LOC100301882, Thaumatin-like protein, Glycine max

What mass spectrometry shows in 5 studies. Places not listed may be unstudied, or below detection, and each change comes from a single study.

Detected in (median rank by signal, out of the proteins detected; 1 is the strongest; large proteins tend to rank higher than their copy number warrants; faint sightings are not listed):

tofu | rank 220 of 1300 (1 study)
seed | rank 370 of 3500 (1 study)
radicle | rank 640 of 3100 (1 study)
miso (microbial community with Glycine max) | rank 530 of 1200 (1 study)
root | rank 1500 of 5500 (1 study)
alternative protein food | rank 1300 of 4300 (1 study)

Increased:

50 mM CaCl2 vs water — radicles of germinating soybean seeds — 1.8× (n=3)